== MAM33 (Mam33p) in Candida albicans ==

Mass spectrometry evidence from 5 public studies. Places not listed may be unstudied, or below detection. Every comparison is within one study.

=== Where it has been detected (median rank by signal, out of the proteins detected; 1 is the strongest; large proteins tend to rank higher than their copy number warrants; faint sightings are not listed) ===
  cultured cells: rank 700 of 3600 (3 studies, 340 to 1100)
  bone marrow-derived macrophages (Mus musculus with Candida albicans): rank 1600 of 9300 (1 study)

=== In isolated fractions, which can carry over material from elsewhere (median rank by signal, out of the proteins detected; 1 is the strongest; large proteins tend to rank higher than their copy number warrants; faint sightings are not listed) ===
  cultured cells, mitochondria: rank 140 of 2000 (1 study)

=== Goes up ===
  YNB-NAG vs YNB minimal medium — Candida albicans SC5314 cells — 2.3× (n=4)